Oxysterol-binding protein (Osbp2), Rattus norvegicus

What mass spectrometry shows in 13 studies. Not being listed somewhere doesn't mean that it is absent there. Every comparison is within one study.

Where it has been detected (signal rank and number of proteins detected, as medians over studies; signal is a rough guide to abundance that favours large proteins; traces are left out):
frontal cortex: #1900 of 5800 (2 studies, 1800 to 2100)
cerebellar white matter: #1900 of 4900 (1 study)
hippocampus: #2500 of 6800 (4 studies, 2100 to 3100)
cerebellum molecular layer: #2300 of 5100 (1 study)
cardiomyocytes: #2900 of 5500 (1 study)
medial prefrontal cortex: #2800 of 4500 (1 study)
spermatids: #2700 of 4200 (1 study)
nucleus accumbens: #3200 of 5900 (2 studies, 2800 to 3700)
spinal cord: #4100 of 6900 (2 studies, 3900 to 4300)
neurointermediate lobe of pituitary: #4800 of 7800 (1 study)

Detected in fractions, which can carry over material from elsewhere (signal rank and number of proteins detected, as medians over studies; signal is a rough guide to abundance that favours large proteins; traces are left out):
frontal cortex, synaptosomes: #1800 of 6700 (1 study)